## ACAD9, Acyl-CoA dehydrogenase family member 9 in Macaca fascicularis [A0A2K5VRB8]

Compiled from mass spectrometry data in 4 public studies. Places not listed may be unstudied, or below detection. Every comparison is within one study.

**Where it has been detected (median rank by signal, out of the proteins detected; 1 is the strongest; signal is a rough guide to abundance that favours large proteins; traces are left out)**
sperm; rank 170 of 1500 (1 study)
cerebral cortex; rank 940 of 5300 (1 study)
spinal cord; rank 1200 of 5200 (1 study)
liver; rank 1500 of 4300 (1 study)

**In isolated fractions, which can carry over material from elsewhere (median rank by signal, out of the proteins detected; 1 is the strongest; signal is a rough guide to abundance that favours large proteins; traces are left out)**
cerebral cortex, synaptosomes; rank 770 of 7900 (1 study)